## PF3D7_1434300, Hsp70/Hsp90 organizing protein in Plasmodium falciparum

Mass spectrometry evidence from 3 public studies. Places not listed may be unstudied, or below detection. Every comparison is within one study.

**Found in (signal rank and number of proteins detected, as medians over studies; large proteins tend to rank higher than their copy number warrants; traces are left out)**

  cultured cells	rank 170 of 440 (1 study)
  cultured cells (Plasmodium falciparum with Homo sapiens)	rank 650 of 2500 (1 study)

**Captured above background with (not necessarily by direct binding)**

  PfAP2-P-3HA pull-down vs control pull-down, in anti-HA immunoprecipitates from Plasmodium falciparum DiCre clone II3 parasites in human erythrocytes at 16 h post-invasion: 2.4× (n=3)